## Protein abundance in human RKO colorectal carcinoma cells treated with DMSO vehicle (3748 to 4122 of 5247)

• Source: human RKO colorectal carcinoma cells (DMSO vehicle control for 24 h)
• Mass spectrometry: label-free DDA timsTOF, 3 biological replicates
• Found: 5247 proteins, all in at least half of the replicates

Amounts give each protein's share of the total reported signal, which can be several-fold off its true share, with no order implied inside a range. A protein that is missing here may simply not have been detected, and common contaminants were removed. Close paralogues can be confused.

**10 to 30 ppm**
{"gene": "ABCC4", "protein id": "O15439"}
{"gene": "ABHD12", "protein id": "Q8N2K0"}
{"gene": "ACOX3", "protein id": "O15254"}
{"gene": "ACTR5", "protein id": "Q9H9F9"}
{"gene": "ACY1", "protein id": "Q03154"}
{"gene": "ADA", "protein id": "P00813"}
{"gene": "AGO1", "protein id": "Q9UL18"}
{"gene": "AGPAT2", "protein id": "O15120"}
{"gene": "AGTPBP1", "protein id": "Q9UPW5"}
{"gene": "ALKBH2", "protein id": "Q6NS38"}
{"gene": "ANAPC2", "protein id": "Q9UJX6"}
{"gene": "ANKRD52", "protein id": "Q8NB46"}
{"gene": "AP1S1", "protein id": "P61966"}
{"gene": "AP1S2", "protein id": "P56377"}
{"gene": "APOBEC3B", "protein id": "Q9UH17"}
{"gene": "ARFGEF2", "protein id": "Q9Y6D5"}
{"gene": "ARFGEF3", "protein id": "Q5TH69"}
{"gene": "ARFIP2", "protein id": "P53365"}
{"gene": "ARG2", "protein id": "P78540"}
{"gene": "ARHGAP12", "protein id": "Q8IWW6"}
{"gene": "ARHGAP21", "protein id": "Q5T5U3"}
{"gene": "ARHGEF18", "protein id": "Q6ZSZ5"}
{"gene": "ARK2N", "protein id": "Q96B23"}
{"gene": "ARL8B", "protein id": "Q9NVJ2"}
{"gene": "ARMC1", "protein id": "Q9NVT9"}
{"gene": "ARRB1", "protein id": "P49407"}
{"gene": "ASS1", "protein id": "P00966"}
{"gene": "ATR", "protein id": "Q13535"}
{"gene": "ATRX", "protein id": "P46100"}
{"gene": "B2M", "protein id": "P61769"}
{"gene": "BAP1", "protein id": "Q92560"}
{"gene": "BCKDHA", "protein id": "P12694"}
{"gene": "BOD1L1", "protein id": "Q8NFC6"}
{"gene": "BRPF3", "protein id": "Q9ULD4"}
{"gene": "C19orf47", "protein id": "Q8N9M1"}
{"gene": "C19orf53", "protein id": "Q9UNZ5"}
{"gene": "C2CD2L", "protein id": "O14523"}
{"gene": "C2CD5", "protein id": "Q86YS7"}
{"gene": "C3", "protein id": "P01024"}
{"gene": "C8orf82", "protein id": "Q6P1X6"}
{"gene": "CAMLG", "protein id": "P49069"}
{"gene": "CASC3", "protein id": "O15234"}
{"gene": "CASP2", "protein id": "P42575"}
{"gene": "CCDC43", "protein id": "Q96MW1"}
{"gene": "CDAN1", "protein id": "Q8IWY9"}
{"gene": "CDCA8", "protein id": "Q53HL2"}
{"gene": "CENPE", "protein id": "Q02224"}
{"gene": "CEP250", "protein id": "Q9BV73"}
{"gene": "CHD2", "protein id": "O14647"}
{"gene": "CHEK1", "protein id": "O14757"}
{"gene": "CHM", "protein id": "P24386"}
{"gene": "CIRBP", "protein id": "Q14011"}
{"gene": "CMTM6", "protein id": "Q9NX76"}
{"gene": "COMMD5", "protein id": "Q9GZQ3"}
{"gene": "COQ5", "protein id": "Q5HYK3"}
{"gene": "COX20", "protein id": "Q5RI15"}
{"gene": "COX5A", "protein id": "P20674"}
{"gene": "COX7A2", "protein id": "P14406"}
{"gene": "CTPS2", "protein id": "Q9NRF8"}
{"gene": "CTSL", "protein id": "P07711"}
{"gene": "CXXC1", "protein id": "Q9P0U4"}
{"gene": "DAG1", "protein id": "Q14118"}
{"gene": "DBI", "protein id": "P07108"}
{"gene": "DDA1", "protein id": "Q9BW61"}
{"gene": "DDX11L8", "protein id": "A8MPP1"}
{"gene": "DEF6", "protein id": "Q9H4E7"}
{"gene": "DICER1", "protein id": "Q9UPY3"}
{"gene": "DLC1", "protein id": "Q96QB1"}
{"gene": "DNAJC10", "protein id": "Q8IXB1"}
{"gene": "DONSON", "protein id": "Q9NYP3"}
{"gene": "DPF2", "protein id": "Q92785"}
{"gene": "DPH1", "protein id": "Q9BZG8"}
{"gene": "DPM3", "protein id": "Q9P2X0"}
{"gene": "DPY19L1", "protein id": "Q2PZI1"}
{"gene": "DR1", "protein id": "Q01658"}
{"gene": "DUS1L", "protein id": "Q6P1R4"}
{"gene": "DYNLT1", "protein id": "P63172"}
{"gene": "ELF2", "protein id": "Q15723"}
{"gene": "ENO3", "protein id": "P13929"}
{"gene": "EPHB4", "protein id": "P54760"}
{"gene": "ERAL1", "protein id": "O75616"}
{"gene": "ERC1", "protein id": "Q8IUD2"}
{"gene": "ESRP2", "protein id": "Q9H6T0"}
{"gene": "ESS2", "protein id": "Q96DF8"}
{"gene": "EXD2", "protein id": "Q9NVH0"}
{"gene": "FAHD2A", "protein id": "Q96GK7"}
{"gene": "FAM210A", "protein id": "Q96ND0"}
{"gene": "FAM83G", "protein id": "A6ND36"}
{"gene": "FBXL4", "protein id": "Q9UKA2"}
{"gene": "FBXO6", "protein id": "Q9NRD1"}
{"gene": "FBXO7", "protein id": "Q9Y3I1"}
{"gene": "FKBP9", "protein id": "O95302"}
{"gene": "FLAD1", "protein id": "Q8NFF5"}
{"gene": "FLVCR1", "protein id": "Q9Y5Y0"}
{"gene": "GATB", "protein id": "O75879"}
{"gene": "GATD3", "protein id": "P0DPI2"}
{"gene": "GDAP1", "protein id": "Q8TB36"}
{"gene": "GINS2", "protein id": "Q9Y248"}
{"gene": "GLRX5", "protein id": "Q86SX6"}
{"gene": "GMFB", "protein id": "P60983"}
{"gene": "GNPDA2", "protein id": "Q8TDQ7"}
{"gene": "GOLT1B", "protein id": "Q9Y3E0"}
{"gene": "GOSR2", "protein id": "O14653"}
{"gene": "GPR107", "protein id": "Q5VW38"}
{"gene": "GPR89A", "protein id": "B7ZAQ6"}
{"gene": "GPX8", "protein id": "Q8TED1"}
{"gene": "GRAMD4", "protein id": "Q6IC98"}
{"gene": "GRPEL2", "protein id": "Q8TAA5"}
{"gene": "GSDMD", "protein id": "P57764"}
{"gene": "GUF1", "protein id": "Q8N442"}
{"gene": "GUSB", "protein id": "P08236"}
{"gene": "H2AC21", "protein id": "Q8IUE6"}
{"gene": "H3-3A", "protein id": "P84243"}
{"gene": "HACD2", "protein id": "Q6Y1H2"}
{"gene": "HAUS4", "protein id": "Q9H6D7"}
{"gene": "HID1", "protein id": "Q8IV36"}
{"gene": "HIRIP3", "protein id": "Q9BW71"}
{"gene": "HPS6", "protein id": "Q86YV9"}
{"gene": "HRAS", "protein id": "P01112"}
{"gene": "HSDL1", "protein id": "Q3SXM5"}
{"gene": "HYPK", "protein id": "Q9NX55"}
{"gene": "IFRD2", "protein id": "Q12894"}
{"gene": "INTS12", "protein id": "Q96CB8"}
{"gene": "IP6K1", "protein id": "Q92551"}
{"gene": "IQGAP3", "protein id": "Q86VI3"}
{"gene": "IQSEC1", "protein id": "Q6DN90"}
{"gene": "IRF2BP1", "protein id": "Q8IU81"}
{"gene": "ISG20", "protein id": "Q96AZ6"}
{"gene": "ISY1", "protein id": "Q9ULR0"}
{"gene": "ITPR2", "protein id": "Q14571"}
{"gene": "ITPRIP", "protein id": "Q8IWB1"}
{"gene": "JUNB", "protein id": "P17275"}
{"gene": "KDM5B", "protein id": "Q9UGL1"}
{"gene": "KDM6B", "protein id": "O15054"}
{"gene": "KIAA1143", "protein id": "Q96AT1"}
{"gene": "KIDINS220", "protein id": "Q9ULH0"}
{"gene": "LANCL2", "protein id": "Q9NS86"}
{"gene": "LENG8", "protein id": "Q96PV6"}
{"gene": "LENG9", "protein id": "Q96B70"}
{"gene": "LGALS8", "protein id": "O00214"}
{"gene": "LRATD2", "protein id": "Q96KN1"}
{"gene": "LRCH1", "protein id": "Q9Y2L9"}
{"gene": "LRCH4", "protein id": "O75427"}
{"gene": "LRRC8E", "protein id": "Q6NSJ5"}
{"gene": "LSM8", "protein id": "O95777"}
{"gene": "LYPLAL1", "protein id": "Q5VWZ2"}
{"gene": "LYRM4", "protein id": "Q9HD34"}
{"gene": "MAEA", "protein id": "Q7L5Y9"}
{"gene": "MAP1LC3B2", "protein id": "A6NCE7"}
{"gene": "MAP3K7", "protein id": "O43318"}
{"gene": "MAP7", "protein id": "Q14244"}
{"gene": "MAPKAPK2", "protein id": "P49137"}
{"gene": "MAPRE2", "protein id": "Q15555"}
{"gene": "MB21D2", "protein id": "Q8IYB1"}
{"gene": "MED12", "protein id": "Q93074"}
{"gene": "MED14", "protein id": "O60244"}
{"gene": "MED15", "protein id": "Q96RN5"}
{"gene": "MED23", "protein id": "Q9ULK4"}
{"gene": "METTL15", "protein id": "A6NJ78"}
{"gene": "METTL17", "protein id": "Q9H7H0"}
{"gene": "MICU2", "protein id": "Q8IYU8"}
{"gene": "MINPP1", "protein id": "Q9UNW1"}
{"gene": "MLST8", "protein id": "Q9BVC4"}
{"gene": "MOCOS", "protein id": "Q96EN8"}
{"gene": "MRPL23", "protein id": "Q16540"}
{"gene": "MRPL27", "protein id": "Q9P0M9"}
{"gene": "MRPL30", "protein id": "Q8TCC3"}
{"gene": "MRPL34", "protein id": "Q9BQ48"}
{"gene": "MRPL41", "protein id": "Q8IXM3"}
{"gene": "MRPS12", "protein id": "O15235"}
{"gene": "MRPS21", "protein id": "P82921"}
{"gene": "MRPS24", "protein id": "Q96EL2"}
{"gene": "MSANTD7", "protein id": "A0A1W2PQ72"}
{"gene": "MSI2", "protein id": "Q96DH6"}
{"gene": "MSL1", "protein id": "Q68DK7"}
{"gene": "MTMR1", "protein id": "Q13613"}
{"gene": "MTRR", "protein id": "Q9UBK8"}
{"gene": "MYO19", "protein id": "Q96H55"}
{"gene": "MZT2B", "protein id": "Q6NZ67"}
{"gene": "N4BP1", "protein id": "O75113"}
{"gene": "NAB2", "protein id": "Q15742"}
{"gene": "NADSYN1", "protein id": "Q6IA69"}
{"gene": "NANP", "protein id": "Q8TBE9"}
{"gene": "NDE1", "protein id": "Q9NXR1"}
{"gene": "NDRG3", "protein id": "Q9UGV2"}
{"gene": "NDUFA8", "protein id": "P51970"}
{"gene": "NDUFAF7", "protein id": "Q7L592"}
{"gene": "NDUFB5", "protein id": "O43674"}
{"gene": "NEDD8", "protein id": "Q15843"}
{"gene": "NFAT5", "protein id": "O94916"}
{"gene": "NFU1", "protein id": "Q9UMS0"}
{"gene": "NHERF2", "protein id": "Q15599"}
{"gene": "NKTR", "protein id": "P30414"}
{"gene": "NME3", "protein id": "Q13232"}
{"gene": "NOA1", "protein id": "Q8NC60"}
{"gene": "NOCT", "protein id": "Q9UK39"}
{"gene": "NRF1", "protein id": "Q16656"}
{"gene": "NSMAF", "protein id": "Q92636"}
{"gene": "NSUN4", "protein id": "Q96CB9"}
{"gene": "NT5DC2", "protein id": "Q9H857"}
{"gene": "NUBP2", "protein id": "Q9Y5Y2"}
{"gene": "NUDCD2", "protein id": "Q8WVJ2"}
{"gene": "OMA1", "protein id": "Q96E52"}
{"gene": "ORC4", "protein id": "O43929"}
{"gene": "ORC5", "protein id": "O43913"}
{"gene": "OSBPL3", "protein id": "Q9H4L5"}
{"gene": "OTUD7B", "protein id": "Q6GQQ9"}
{"gene": "P4HA2", "protein id": "O15460"}
{"gene": "PAFAH1B2", "protein id": "P68402"}
{"gene": "PAFAH2", "protein id": "Q99487"}
{"gene": "PARVB", "protein id": "Q9HBI1"}
{"gene": "PCF11", "protein id": "O94913"}
{"gene": "PCYT2", "protein id": "Q99447"}
{"gene": "PDK1", "protein id": "Q15118"}
{"gene": "PEPD", "protein id": "P12955"}
{"gene": "PEX19", "protein id": "P40855"}
{"gene": "PHF2", "protein id": "O75151"}
{"gene": "PHKG2", "protein id": "P15735"}
{"gene": "PHLDA1", "protein id": "Q8WV24"}
{"gene": "PIK3CA", "protein id": "P42336"}
{"gene": "PIK3R1", "protein id": "P27986"}
{"gene": "PKP4", "protein id": "Q99569"}
{"gene": "PLXNA1", "protein id": "Q9UIW2"}
{"gene": "POGLUT2", "protein id": "Q6UW63"}
{"gene": "POGLUT3", "protein id": "Q7Z4H8"}
{"gene": "POLR1D", "protein id": "P0DPB6"}
{"gene": "POLR3B", "protein id": "Q9NW08"}
{"gene": "POLR3D", "protein id": "P05423"}
{"gene": "POP4", "protein id": "O95707"}
{"gene": "PPFIBP2", "protein id": "Q8ND30"}
{"gene": "PPIL3", "protein id": "Q9H2H8"}
{"gene": "PPP1R14B", "protein id": "Q96C90"}
{"gene": "PPP2R1B", "protein id": "P30154"}
{"gene": "PPP4R3B", "protein id": "Q5MIZ7"}
{"gene": "PRMT9", "protein id": "Q6P2P2"}
{"gene": "PRUNE1", "protein id": "Q86TP1"}
{"gene": "PRXL2A", "protein id": "Q9BRX8"}
{"gene": "PSMB9", "protein id": "P28065"}
{"gene": "PTAR1", "protein id": "Q7Z6K3"}
{"gene": "PTBP2", "protein id": "Q9UKA9"}
{"gene": "PTRH1", "protein id": "Q86Y79"}
{"gene": "PUS7L", "protein id": "Q9H0K6"}
{"gene": "PYROXD1", "protein id": "Q8WU10"}
{"gene": "RAB12", "protein id": "Q6IQ22"}
{"gene": "RAB23", "protein id": "Q9ULC3"}
{"gene": "RAB38", "protein id": "P57729"}
{"gene": "RABGGTB", "protein id": "P53611"}
{"gene": "RAD23A", "protein id": "P54725"}
{"gene": "RAD51AP1", "protein id": "Q96B01"}
{"gene": "RAD54B", "protein id": "Q9Y620"}
{"gene": "RAPGEF1", "protein id": "Q13905"}
{"gene": "RASA3", "protein id": "Q14644"}
{"gene": "RASAL2", "protein id": "Q9UJF2"}
{"gene": "RBBP9", "protein id": "O75884"}
{"gene": "RBIS", "protein id": "Q8N0T1"}
{"gene": "RBM23", "protein id": "Q86U06"}
{"gene": "RBM3", "protein id": "P98179"}
{"gene": "RBM4B", "protein id": "Q9BQ04"}
{"gene": "RECQL4", "protein id": "O94761"}
{"gene": "RELCH", "protein id": "Q9P260"}
{"gene": "RETREG3", "protein id": "Q86VR2"}
{"gene": "RETSAT", "protein id": "Q6NUM9"}
{"gene": "RLIG1", "protein id": "Q8N999"}
{"gene": "RNF10", "protein id": "Q8N5U6"}
{"gene": "RPP40", "protein id": "O75818"}
{"gene": "RRAGC", "protein id": "Q9HB90"}
{"gene": "RREB1", "protein id": "Q92766"}
{"gene": "RSAD1", "protein id": "Q9HA92"}
{"gene": "RSBN1", "protein id": "Q5VWQ0"}
{"gene": "RYBP", "protein id": "Q8N488"}
{"gene": "SAAL1", "protein id": "Q96ER3"}
{"gene": "SAMD9", "protein id": "Q5K651"}
{"gene": "SDE2", "protein id": "Q6IQ49"}
{"gene": "SEC11A", "protein id": "P67812"}
{"gene": "SEC22A", "protein id": "Q96IW7"}
{"gene": "SELENOS", "protein id": "Q9BQE4"}
{"gene": "SETD2", "protein id": "Q9BYW2"}
{"gene": "SFXN2", "protein id": "Q96NB2"}
{"gene": "SGO2", "protein id": "Q562F6"}
{"gene": "SHANK1", "protein id": "Q9Y566"}
{"gene": "SHOC2", "protein id": "Q9UQ13"}
{"gene": "SKI", "protein id": "P12755"}
{"gene": "SLC25A16", "protein id": "P16260"}
{"gene": "SLC25A32", "protein id": "Q9H2D1"}
{"gene": "SLC27A2", "protein id": "O14975"}
{"gene": "SLC31A1", "protein id": "O15431"}
{"gene": "SLC35F6", "protein id": "Q8N357"}
{"gene": "SLC38A1", "protein id": "Q9H2H9"}
{"gene": "SLFN5", "protein id": "Q08AF3"}
{"gene": "SMAD1", "protein id": "Q15797"}
{"gene": "SMARCA2", "protein id": "P51531"}
{"gene": "SMARCC1", "protein id": "Q92922"}
{"gene": "SMARCD1", "protein id": "Q96GM5"}
{"gene": "SMARCD3", "protein id": "Q6STE5"}
{"gene": "SMC5", "protein id": "Q8IY18"}
{"gene": "SNX27", "protein id": "Q96L92"}
{"gene": "SNX4", "protein id": "O95219"}
{"gene": "SORBS3", "protein id": "O60504"}
{"gene": "SP110", "protein id": "Q9HB58"}
{"gene": "SPRYD7", "protein id": "Q5W111"}
{"gene": "SSR1", "protein id": "P43307"}
{"gene": "STRIP1", "protein id": "Q5VSL9"}
{"gene": "STX10", "protein id": "O60499"}
{"gene": "STX4", "protein id": "Q12846"}
{"gene": "SYNJ1", "protein id": "O43426"}
{"gene": "TADA3", "protein id": "O75528"}
{"gene": "TAF12", "protein id": "Q16514"}
{"gene": "TAF15", "protein id": "Q92804"}
{"gene": "TAF3", "protein id": "Q5VWG9"}
{"gene": "TAMM41", "protein id": "Q96BW9"}
{"gene": "TANC1", "protein id": "Q9C0D5"}
{"gene": "TANGO6", "protein id": "Q9C0B7"}
{"gene": "TBC1D24", "protein id": "Q9ULP9"}
{"gene": "TDRKH", "protein id": "Q9Y2W6"}
{"gene": "TERF2", "protein id": "Q15554"}
{"gene": "TEX264", "protein id": "Q9Y6I9"}
{"gene": "TFDP1", "protein id": "Q14186"}
{"gene": "THG1L", "protein id": "Q9NWX6"}
{"gene": "TIA1", "protein id": "P31483"}
{"gene": "TIFA", "protein id": "Q96CG3"}
{"gene": "TIMELESS", "protein id": "Q9UNS1"}
{"gene": "TIMM29", "protein id": "Q9BSF4"}
{"gene": "TLK2", "protein id": "Q86UE8"}
{"gene": "TMEM115", "protein id": "Q12893"}
{"gene": "TMEM201", "protein id": "Q5SNT2"}
{"gene": "TMEM242", "protein id": "Q9NWH2"}
{"gene": "TMX2", "protein id": "Q9Y320"}
{"gene": "TNFAIP2", "protein id": "Q03169"}
{"gene": "TOP3A", "protein id": "Q13472"}
{"gene": "TRABD", "protein id": "Q9H4I3"}
{"gene": "TRAM1", "protein id": "Q15629"}
{"gene": "TRAPPC12", "protein id": "Q8WVT3"}
{"gene": "TRIT1", "protein id": "Q9H3H1"}
{"gene": "TRMT61B", "protein id": "Q9BVS5"}
{"gene": "TRMU", "protein id": "O75648"}
{"gene": "TSC22D2", "protein id": "O75157"}
{"gene": "TSC22D4", "protein id": "Q9Y3Q8"}
{"gene": "TSEN54", "protein id": "Q7Z6J9"}
{"gene": "TTC39C", "protein id": "Q8N584"}
{"gene": "TTK", "protein id": "P33981"}
{"gene": "UBL4A", "protein id": "P11441"}
{"gene": "UFM1", "protein id": "P61960"}
{"gene": "UGCG", "protein id": "Q16739"}
{"gene": "ULBP3", "protein id": "Q9BZM4"}
{"gene": "UNC119", "protein id": "Q13432"}
{"gene": "UNC119B", "protein id": "A6NIH7"}
{"gene": "UQCC1", "protein id": "Q9NVA1"}
{"gene": "UQCC2", "protein id": "Q9BRT2"}
{"gene": "UQCR10", "protein id": "Q9UDW1"}
{"gene": "UQCRB", "protein id": "P14927"}
{"gene": "USE1", "protein id": "Q9NZ43"}
{"gene": "USP25", "protein id": "Q9UHP3"}
{"gene": "USP32", "protein id": "Q8NFA0"}
{"gene": "VANGL1", "protein id": "Q8TAA9"}
{"gene": "VIPAS39", "protein id": "Q9H9C1"}
{"gene": "VPS16", "protein id": "Q9H269"}
{"gene": "VPS33A", "protein id": "Q96AX1"}
{"gene": "VPS36", "protein id": "Q86VN1"}
{"gene": "WBP2", "protein id": "Q969T9"}
{"gene": "WDCP", "protein id": "Q9H6R7"}
{"gene": "WDR41", "protein id": "Q9HAD4"}
{"gene": "WDR91", "protein id": "A4D1P6"}
{"gene": "WRN", "protein id": "Q14191"}
{"gene": "WWP2", "protein id": "O00308"}
{"gene": "XPA", "protein id": "P23025"}
{"gene": "XPO6", "protein id": "Q96QU8"}
{"gene": "YTHDC2", "protein id": "Q9H6S0"}
{"gene": "ZBTB1", "protein id": "Q9Y2K1"}
{"gene": "ZBTB11", "protein id": "O95625"}
{"gene": "ZC3H3", "protein id": "Q8IXZ2"}
{"gene": "ZC3H7A", "protein id": "Q8IWR0"}
{"gene": "ZFP91", "protein id": "Q96JP5"}
{"gene": "ZKSCAN1", "protein id": "P17029"}
{"gene": "ZNF609", "protein id": "O15014"}
{"gene": "ZNF724", "protein id": "A8MTY0"}